Title: Plasmodium falciparum PF3D7_0308500 (Activator of Hsp90 ATPase, putative)

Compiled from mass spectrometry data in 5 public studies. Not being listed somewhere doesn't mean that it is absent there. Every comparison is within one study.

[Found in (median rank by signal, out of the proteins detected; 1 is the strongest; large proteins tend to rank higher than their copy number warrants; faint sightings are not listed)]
cultured cells [no. 420 of 3800 (2 studies, 290 to 540)]
stage V gametocytes [no. 370 of 2300 (1 study)]
asexual blood stage (Plasmodium falciparum with Homo sapiens) [no. 710 of 5900 (1 study)]
gametocytes [no. 1800 of 4300 (1 study)]
cultured cells (Plasmodium falciparum with Homo sapiens) [no. 1400 of 2500 (1 study)]

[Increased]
rapamycin-induced RBX1 knockout vs DMSO, harvested at 44 h, in asexual blood-stage Plasmodium falciparum 3D7 RBX1-HA DiCre parasites: 2.1x (n=5)